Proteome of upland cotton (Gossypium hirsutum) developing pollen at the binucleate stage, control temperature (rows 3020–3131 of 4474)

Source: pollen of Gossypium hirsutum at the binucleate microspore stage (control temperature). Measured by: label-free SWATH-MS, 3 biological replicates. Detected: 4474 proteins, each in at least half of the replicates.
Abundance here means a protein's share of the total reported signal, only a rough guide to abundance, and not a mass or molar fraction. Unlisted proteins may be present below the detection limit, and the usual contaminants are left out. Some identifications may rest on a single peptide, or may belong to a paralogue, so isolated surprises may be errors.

Rank	Id	Description	Amount (ppm)
3020	LOC107935207	Inositol-tetrakisphosphate 1-kinase	17
3021	LOC107962627	Uncharacterized protein At2g34160	17
3022	LOC107889097	Ubiquitin carboxyl-terminal hydrolase	17
3023	LOC107949505	2-C-methyl-D-erythritol 2,4-cyclodiphosphate synthase	17
3024	A0A1U8NMS3		17
3025	LOC107920294	26S proteasome non-ATPase regulatory subunit 11 homolog	17
3026	A0A1U8KJQ7		17
3027	LOC107920072	Dynamin-related protein 1E	17
3028	LOC107929257	K(+) efflux antiporter 2, chloroplastic	17
3029	LOC107918776	Phosphoglycerate mutase family protein	17
3030	LOC107898885	Transcription elongation factor SPT4 homolog	17
3031	TF3	Transcription factor TF3	17
3032	LOC107899070	Topless-related protein 3	17
3033	LOC107928896	Bifunctional dihydrofolate reductase-thymidylate synthase	17
3034	LOC107959854	Universal stress protein A-like protein	17
3035	RHM2	UDP-glucose 4,6-dehydratase	17
3036	LOC107915349	glucan endo-1,3-beta-D-glucosidase	17
3037	LOC107937160	Ankyrin-1	17
3038	LOC107900994	Conserved oligomeric Golgi complex subunit 3	17
3039	LOC107946216	Uncharacterized protein isoform X1	17
3040	LOC107914295	Splicing factor 3B subunit 4	17
3041	LOC107919774	Late embryogenesis abundant protein, group 3	17
3042	LOC107920031	RING-type E3 ubiquitin transferase	17
3043	LOC107951801	DNA gyrase subunit B	17
3044	LOC107946728	S-norcoclaurine synthase 1	17
3045	LOC107951581	Mediator of RNA polymerase II transcription subunit 22b	17
3046	A0A1U8LZ20		17
3047	LOC107961827	Mitotic spindle checkpoint protein MAD1 isoform X1	17
3048	LOC107927254	RNA helicase	17
3049	LOC107942128	Histone deacetylase HDT1 isoform X2	17
3050	LOC107954787	HMG-Y-related protein A	17
3051	LOC107918277	UPF0678 fatty acid-binding protein-like protein At1g79260	17
3052	A0A1U8PMK7		17
3053	LOC107890156	Adenylyl-sulfate kinase	17
3054	LOC107915691	cAMP-regulated phosphoprotein 21 isoform X1	17
3055	LOC107895542	1,3-beta-glucan synthase	17
3056	LOC107958670	40S ribosomal protein S27	17
3057	LOC107958193	A-kinase anchor protein 17A isoform X1	17
3058	LOC107916686	Plastidic glucose transporter 4-like isoform X1	17
3059	A0A1U8K9I2		17
3060	LOC107958964	ER membrane protein complex subunit 4	17
3061	LOC107905335	GDSL esterase/lipase At5g03820	17
3062	LOC107928441	Ferredoxin	17
3063	LOC107949017	Uncharacterized protein	17
3064	LOC107938718	Calreticulin	17
3065	A0A1U8LDN3		17
3066	LOC107905356	Histone deacetylase HDT3 isoform X4	17
3067	LOC107948276	Protein EMSY-LIKE 1	17
3068	LOC107900483	Temperature-induced lipocalin-1	16
3069	LOC107962177	cyclin-dependent kinase	16
3070	LOC107886784	RNA polymerase II subunit B1 CTD phosphatase RPAP2 homolog	16
3071	LOC107891091	Transmembrane 9 superfamily member	16
3072	LOC107953645	Single-stranded DNA-binding protein	16
3073	LOC107913976	3-deoxy-8-phosphooctulonate synthase	16
3074	A0A1U8NDY4		16
3075	LOC107954750	indole-3-glycerol-phosphate synthase	16
3076	LOC107948717	UBP1-associated protein 2C	16
3077	LOC107915772	Pyruvate kinase	16
3078	A0A1U8N9X9		16
3079	LOC107945095	RNA-binding protein Y14	16
3080	LOC107909217	NHP2-like protein 1	16
3081	PGIPL	DNA-damage-repair/toleration protein DRT100-like precursor	16
3082	LOC107908343	V-type proton ATPase subunit G	16
3083	FLA17	Fasciclin-like arabinogalactan protein 17	16
3084	LOC107933002	cyclin-dependent kinase	16
3085	LOC107889729	Protein MODIFIER OF SNC1 11	16
3086	LOC107906316	Probable ADP-ribosylation factor GTPase-activating protein AGD13 isoform X1	16
3087	SGAT	alanine--glyoxylate transaminase	16
3088	LOC107945603	Vesicle-associated protein 1-3	16
3089	A0A1U8L1X4		16
3090	LOC107899439	Uncharacterized protein isoform X2	16
3091	LOC107928382	Iron-sulfur cluster assembly protein	16
3092	LOC107929548	RNA-binding KH domain-containing protein RCF3 isoform X1	16
3093	LOC107961649	PHD finger protein ALFIN-LIKE	16
3094	LOC107922005	Uncharacterized protein LOC107922005 isoform X3	16
3095	LOC107947382	fructose-bisphosphatase	16
3096	LOC107920641	Cell division protein FtsZ homolog 1, chloroplastic	16
3097	LOC107933094	Enoyl-CoA delta isomerase 2, peroxisomal	16
3098	LOC107938962	BAG family molecular chaperone regulator 4 isoform X1	16
3099	LOC107952954	Dynamin-related protein 1B isoform X1	16
3100	CCoAMOT2	Caffeoyl CoA O-methyltransferase 2	16
3101	LOC107917952	Tubulin beta chain	16
3102	LOC107891536	RuvB-like helicase	16
3103	LOC107961354	Adenylate kinase isoenzyme 6 homolog	16
3104	LOC107940452	Flavonol synthase/flavanone 3-hydroxylase	16
3105	LOC107929798	Peptidyl-prolyl cis-trans isomerase CYP37, chloroplastic	16
3106	LOC107924577	Aspartic proteinase 36	16
3107	LOC107914587	T-complex protein 1 subunit alpha	16
3108	A0A1U8LRP9		16
3109	LOC107922216	Pentatricopeptide repeat-containing protein At1g80270, mitochondrial	16
3110	LOC107942461	Uncharacterized protein At2g34160-like	16
3111	LOC107910839	Nodal modulator 1	16
3112	LOC107925693	PH domain-containing protein DDB_G0275795 isoform X1	16
3113	LOC107891864	type I protein arginine methyltransferase	16
3114	LOC107887362	Probable leucine-rich repeat receptor-like protein kinase At1g35710	16
3115	S4SGL9		16
3116	LOC107920792	Golgi apparatus membrane protein TVP15	16
3117	LOC107894834	Probable aldo-keto reductase 1	16
3118	LOC107942617	Small ribosomal subunit protein mS23	16
3119	LOC107898976	Uncharacterized protein At4g28440	16
3120	LOC107924650	DNA replication licensing factor MCM7	16
3121	LOC107949457	Iron-sulfur assembly protein IscA-like 2, mitochondrial	16
3122	LOC107924471	Pantothenate kinase 2	16
3123	LOC107958748	Uncharacterized protein isoform X1	16
3124	LOC107943445	Coiled-coil-helix-coiled-coil-helix domain-containing protein 3, mitochondrial-like	16
3125	LOC107910311	Cytochrome b5	16
3126	A0A1U8PP22		16
3127	LOC107957301	Clathrin heavy chain	16
3128	A0A1U8NK81		16
3129	LOC107888631	Aldose 1-epimerase	16
3130	LOC107917403	Desiccation-related protein PCC13-62	16
3131	LOC107903433	C2 domain-containing protein	16